**Soluble proteins of Streptomyces globisporus strain M1 mycelium from broth culture**

Streptomyces are filamentous soil bacteria that make many antibiotics and other secondary metabolites. This strain was isolated from the rhizosphere of the medicinal plant Helichrysum rubicundum in Iran. Mycelium from a three-day broth culture was broken by sonication, and the soluble material left after high-speed centrifugation was precipitated and digested for protein identification.

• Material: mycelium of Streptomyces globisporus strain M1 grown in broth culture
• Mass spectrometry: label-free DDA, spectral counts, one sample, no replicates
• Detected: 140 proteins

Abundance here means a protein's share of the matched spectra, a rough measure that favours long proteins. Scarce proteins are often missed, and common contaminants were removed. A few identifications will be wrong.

| rank | gene | protein id | description | amount (%) |
| --- | --- | --- | --- | --- |
| 1 | metE | A0ABN8VG45 | 5-methyltetrahydropteroyltriglutamate--homocysteine methyltransferase | 5.9 |
| 2 | gap | A0A423V5X3 | Type I glyceraldehyde-3-phosphate dehydrogenase | 4.7 |
| 3 | rplB | A0ABN8UUH1 | Large ribosomal subunit protein uL2 | 3.9 |
| 4 | SGL43_05262 | A0ABM9H3L1 | Peptidase S8 and S53, subtilisin, kexin, sedolisin | 3.8 |
| 5 | rpsD | A0ABM9H140 | Small ribosomal subunit protein uS4 | 3.2 |
| 6 | rplP | A0A2U8NMH0 | Large ribosomal subunit protein uL16 | 2.3 |
| 7 | rplM | A0ABM9GR96 | Large ribosomal subunit protein uL13 | 2.3 |
| 8 | rplD | A0ABM9GSW8 | Large ribosomal subunit protein uL4 | 2.2 |
| 9 | SGL43_07311 | A0ABM9H9B3 | Isocitrate dehydrogenase | 2.2 |
| 10 | SGL43_02042 | A0ABN8UXH5 | Aconitate hydratase | 1.9 |
| 11 | rplX | A0ABM9GSX6 | Large ribosomal subunit protein uL24 | 1.9 |
| 12 | mdh | A0ABM9GRL2 | Malate dehydrogenase | 1.8 |
| 13 | rplW | A0A2U8NMS3 | Large ribosomal subunit protein uL23 | 1.8 |
| 14 | rpsT | A0ABM9GV74 | Small ribosomal subunit protein bS20 | 1.7 |
| 15 | rpmC | A0A2U8NMW7 | Large ribosomal subunit protein uL29 | 1.6 |
| 16 | fbaA | A0A927BKF2 | Fructose-bisphosphate aldolase | 1.5 |
| 17 | rplE | A0A423V2M1 | Large ribosomal subunit protein uL5 | 1.5 |
| 18 | tpiA | A0ABM9H2H5 | Triosephosphate isomerase | 1.5 |
| 19 | SGL43_01484 | A0ABM9GSL6 | Tellurium resistance protein TerD | 1.5 |
| 20 | rpsP | A0A927BL75 | Small ribosomal subunit protein bS16 | 1.4 |
| 21 | SGL43_01338 | A0ABM9GUI5 | Maltodextrin ABC transporter, substrate-binding protein MdxE | 1.4 |
| 22 | D3105_21955 | A0A2U8NS91 | Citrate synthase | 1.4 |
| 23 | D3105_07505 | A0A2U8NQP7 | Tellurium resistance protein TerD | 1.4 |
| 24 | rplR | A0ABM9GR95 | Large ribosomal subunit protein uL18 | 1.3 |
| 25 | ilvC | A0ABM9GPG8 | Ketol-acid reductoisomerase (NADP(+)) | 1.3 |
| 26 | rplQ | A0A2U8NMD8 | Large ribosomal subunit protein bL17 | 1.2 |
| 27 | pnp | A0ABN8UVS2 | Polyribonucleotide nucleotidyltransferase | 1.1 |
| 28 | rpsI | A0ABM9GTH5 | Small ribosomal subunit protein uS9 | 1.1 |
| 29 | SGL43_01298 | A0ABM9GUC4 | Glutamine synthetase | 1.1 |
| 30 | groES | A0A2U8NMM5 | Co-chaperonin GroES | 1 |
| 31 | rpsL | A0A2U8NN25 | Small ribosomal subunit protein uS12 | 0.96 |
| 32 | rplT | A0A2U8NV05 | Large ribosomal subunit protein bL20 | 0.96 |
| 33 | rplC | A0A2U8NMQ9 | Large ribosomal subunit protein uL3 | 0.91 |
| 34 | ppc | A0A423UXY7 | Phosphoenolpyruvate carboxylase | 0.88 |
| 35 | dnaK | A0ABM9GXV1 | Chaperone protein DnaK | 0.88 |
| 36 | acpP | A0A2U8NSV4 | Acyl carrier protein | 0.88 |
| 37 | rplV | A0ABM9GR77 | Large ribosomal subunit protein uL22 | 0.88 |
| 38 | rpmD | A0A927GN40 | Large ribosomal subunit protein uL30 | 0.86 |
| 39 | rpsH | A0ABM9GR72 | Small ribosomal subunit protein uS8 | 0.83 |
| 40 | rpsG | A0ABM9GTD9 | Small ribosomal subunit protein uS7 | 0.78 |
| 41 | SGL43_03922 | A0ABM9GZX2 | Inositol-1-phosphate synthase (EC) | 0.78 |
| 42 | pgk | A0A423V665 | Phosphoglycerate kinase | 0.75 |
| 43 | serC | A0ABM9GQJ6 | Phosphoserine aminotransferase | 0.7 |
| 44 | rpmI | A0A2U8NVB1 | Large ribosomal subunit protein bL35 | 0.7 |
| 45 | rplF | A0A927GN62 | Large ribosomal subunit protein uL6 | 0.67 |
| 46 | ID875_15600 | A0A927BKG1 | DUF3107 domain-containing protein | 0.67 |
| 47 | rpsM | A0ABM9GRA0 | Small ribosomal subunit protein uS13 | 0.65 |
| 48 | SGL43_02452 | A0ABN8V2G8 | L-lactate dehydrogenase | 0.65 |
| 49 | SGL43_03984 | A0ABM9H046 | Xaa-Pro aminopeptidase | 0.65 |
| 50 | rpsE | A0A423V2L3 | Small ribosomal subunit protein uS5 | 0.65 |
| 51 | rpsO | A0ABM9GNW9 | Small ribosomal subunit protein uS15 | 0.62 |
| 52 | SGL43_04287 | A0ABM9H0Y1 | Peptidyl-prolyl cis-trans isomerase | 0.62 |
| 53 | SGL43_01283 | A0ABM9GSB4 | Dihydrolipoyl dehydrogenase | 0.62 |
| 54 | D3105_24550 | A0A2U8NLD4 | DUF3117 domain-containing protein | 0.6 |
| 55 | rplO | A0A2U8NMV7 | Large ribosomal subunit protein uL15 | 0.54 |
| 56 | Q8GMI7 | Q8GMI7 | Truncated methionine synthase-like protein | 0.54 |
| 57 | Q8GMI3 | Q8GMI3 | UvrABC system protein A | 0.54 |
| 58 | rpmA | A0A927BHW5 | Large ribosomal subunit protein bL27 | 0.54 |
| 59 | SGL43_06766 | A0ABM9H7S0 | ABC transporter, substrate-binding protein (Cluster 5, nickel/peptides/opines) | 0.54 |
| 60 | tuf | A0ABN8UYK9 | Elongation factor Tu | 0.52 |
| 61 | SGL43_01005 | A0ABN8UUP4 | Inosine-5'-monophosphate dehydrogenase, catalytic domain (EC) | 0.52 |
| 62 | SGL43_03765 | A0ABN8V2H2 | Secreted protein | 0.49 |
| 63 | D3105_29025 | A0A423US15 | Phage tail sheath family protein | 0.49 |
| 64 | SGL43_04824 | A0ABM9H2G1 | Transketolase | 0.49 |
| 65 | SGL43_03767 | A0ABN8V573 | Aerobic cobaltochelatase CobN subunit (EC) | 0.47 |
| 66 | SGL43_06456 | A0ABN8VEE1 | Hydrolase | 0.42 |
| 67 | rpsQ | A0A927BJX0 | Small ribosomal subunit protein uS17 | 0.42 |
| 68 | rpsK | A0A927BLL1 | Small ribosomal subunit protein uS11 | 0.42 |
| 69 | D3105_15470 | A0A423UZA5 | Carbohydrate kinase family protein | 0.42 |
| 70 | SGL43_05195 | A0ABN8V5W0 | ABC transporter, substrate-binding protein (Cluster 3, basic aa/glutamine/opines) | 0.42 |
| 71 | SGL43_05319 | A0ABN8V678 | Cystathionine gamma-lyase (EC) | 0.39 |
| 72 | rplS | A0A927BN20 | Large ribosomal subunit protein bL19 | 0.39 |
| 73 | katG | A0A423UX95 | Catalase-peroxidase | 0.36 |
| 74 | leuB | A0A423UQR3 | 3-isopropylmalate dehydrogenase | 0.36 |
| 75 | rpsJ | A0A2U8NME1 | Small ribosomal subunit protein uS10 | 0.34 |
| 76 | SGL43_01606 | A0ABM9GUY5 | Superoxide dismutase | 0.31 |
| 77 | D3105_16500 | A0A423UYP3 | TerD family protein | 0.31 |
| 78 | SGL43_01589 | A0ABM9GSZ0 | Serine protease (Putative secreted protein) | 0.31 |
| 79 | ID875_03035 | A0A927GLU3 | HAD family hydrolase | 0.29 |
| 80 | D3105_29850 | A0A423URP7 | Branched-chain amino acid ABC transporter substrate-binding protein | 0.29 |
| 81 | rpsF | A0A927BJN6 | Small ribosomal subunit protein bS6 | 0.29 |
| 82 | rpoA | A0A2U8NMM2 | DNA-directed RNA polymerase subunit alpha | 0.29 |
| 83 | apeB | A0A423UU10 | Probable M18 family aminopeptidase 2 | 0.29 |
| 84 | ahcY | A0ABM9H7V4 | Adenosylhomocysteinase | 0.29 |
| 85 | D3105_12015 | A0A423V116 | Co-chaperone YbbN | 0.29 |
| 86 | D3105_18615 | A0A423UXL1 | Nucleotide sugar dehydrogenase | 0.26 |
| 87 | rpsC | A0ABN8UUH0 | Small ribosomal subunit protein uS3 | 0.26 |
| 88 | rplU | A0A423UXM8 | Large ribosomal subunit protein bL21 | 0.26 |
| 89 | rpmG | A0A2U8NMJ4 | Large ribosomal subunit protein bL33 | 0.26 |
| 90 | fusA | A0A423V2J0 | Elongation factor G | 0.23 |
| 91 | Q8GMG0 | Q8GMG0 | MIO-dependent tyrosine 2,3-aminomutase | 0.23 |
| 92 | atpA | A0ABN8UT89 | ATP synthase subunit alpha | 0.23 |
| 93 | SGL43_02051 | A0ABM9GU71 | ABC transporter, substrate-binding protein (Cluster 2, ribose/xylose/arabinose/galactose) | 0.23 |
| 94 | rpmF | A0A2U8NK35 | Large ribosomal subunit protein bL32 | 0.23 |
| 95 | SGL43_03932 | A0ABM9GZY3 | Single-stranded DNA-binding protein | 0.21 |
| 96 | SGL43_01584 | A0ABN8UW86 | Aminopeptidase N | 0.21 |
| 97 | SGL43_01080 | A0ABN8UUX1 | Succinate dehydrogenase flavoprotein subunit | 0.18 |
| 98 | D3105_21465 | A0A423UW35 | Insulinase family protein | 0.18 |
| 99 | gnd | A0A927BIS0 | Decarboxylating 6-phosphogluconate dehydrogenase | 0.18 |
| 100 | rplA | A0A927BKQ2 | Large ribosomal subunit protein uL1 | 0.18 |
| 101 | SGL43_05142 | A0ABM9H3A4 | FIG015287: Zinc protease | 0.18 |
| 102 | rpsB | A0ABN8UUG4 | Small ribosomal subunit protein uS2 | 0.18 |
| 103 | SGL43_04244 | A0ABN8V3R1 | Formyltransferase | 0.18 |
| 104 | SGL43_05490 | A0ABM9H482 | Adenylosuccinate lyase | 0.16 |
| 105 | metK | A0A423USB5 | S-adenosylmethionine synthase | 0.16 |
| 106 | SGL43_01884 | A0ABM9GUA9 | 3-oxoacyl-[acyl-carrier-protein] synthase 2 | 0.16 |
| 107 | tal | A0ABM9H2A7 | Transaldolase | 0.16 |
| 108 | ndk | A0A927GLQ3 | Nucleoside diphosphate kinase | 0.16 |
| 109 | Q8GMH6 | Q8GMH6 | Epoxide hydrolase | 0.16 |
| 110 | SGL43_05170 | A0ABM9H3D7 | TerD domain-containing protein | 0.16 |
| 111 | D3105_31610 | A0A423UQR7 | CysO-cysteine peptidase | 0.16 |
| 112 | D3105_29030 | A0A423US41 | Phage tail protein | 0.13 |
| 113 | prcB | A0A423V0H7 | Proteasome subunit beta | 0.13 |
| 114 | rplN | A0A2U8NMQ2 | Large ribosomal subunit protein uL14 | 0.13 |
| 115 | groL | A0A423V2U5 | Chaperonin GroEL | 0.13 |
| 116 | trxB | A0A927BKB6 | Thioredoxin reductase | 0.13 |
| 117 | SGL43_00475 | A0ABN8UT87 | Threonine synthase | 0.13 |
| 118 | SGL43_04485 | A0ABM9H1G5 | Phosphoenolpyruvate-protein phosphotransferase | 0.13 |
| 119 | A0A423UWA3 | A0A423UWA3 | Aldo/keto reductase | 0.13 |
| 120 | rpmH | A0A2U8NPA7 | Large ribosomal subunit protein bL34 | 0.13 |
| 121 | rpsS | A0A2U8NN19 | Small ribosomal subunit protein uS19 | 0.13 |
| 122 | SGL43_04414 | A0ABN8V5T9 | Aldehyde dehydrogenase | 0.1 |
| 123 | dnaN | A0A927GME7 | Beta sliding clamp | 0.1 |
| 124 | SGL43_01543 | A0ABN8V0A0 | VCBS repeat-containing protein | 0.1 |
| 125 | SGL43_00593 | A0ABN8UXR3 | Calcium-binding protein | 0.1 |
| 126 | SGL43_05503 | A0ABM9H4B9 | DUF885 domain-containing protein | 0.1 |
| 127 | SGL43_04671 | A0ABM9H212 | Alanine dehydrogenase | 0.1 |
| 128 | SGL43_01335 | A0ABM9GT37 | Alpha-glucosidase (EC) | 0.1 |
| 129 | aspS | A0A927BKH5 | Aspartate--tRNA ligase | 0.1 |
| 130 | SGL43_01643 | A0ABN8V040 | Aminotransferase, DegT/DnrJ/EryC1/StrS family | 0.1 |
| 131 | D3105_14585 | A0A423UZU3 | FHA domain-containing protein | 0.1 |
| 132 | D3105_15485 | A0A423UZB6 | Iron-sulfur cluster assembly accessory protein | 0.1 |
| 133 | pdxS | A0A2U8NV35 | Pyridoxal 5'-phosphate synthase subunit PdxS | 0.1 |
| 134 | ID875_18435 | A0A927BLV1 | cysteine desulfurase | 0.1 |
| 135 | SGL43_00446 | A0ABM9GRG2 | 3-hydroxybutyryl-CoA dehydrogenase ) | 0.1 |
| 136 | D3105_30805 | A0A423UR68 | S9 family peptidase | 0.078 |
| 137 | gltX | A0A423V1W7 | Glutamate--tRNA ligase | 0.078 |
| 138 | rpoB | A0A423V2N4 | DNA-directed RNA polymerase subunit beta | 0.078 |
| 139 | SGL43_00832 | A0ABM9GR61 | fumarylacetoacetase | 0.078 |
| 140 | SGL43_03828 | A0ABM9GZQ0 | Branched-chain alpha-keto acid dehydrogenase, E1 component, beta subunit (EC) | 0.078 |

Ribosomal proteins dominate the list, along with glycolytic enzymes and the citric acid cycle enzymes isocitrate dehydrogenase, aconitase, malate dehydrogenase and citrate synthase. The most abundant entry, cobalamin-independent methionine synthase (MetE), is often among the most plentiful proteins in bacteria that use it. Because only the soluble extract was analysed and the search used a genus-wide database, membrane proteins are likely under-represented, and some entries are named after homologues from related Streptomyces strains.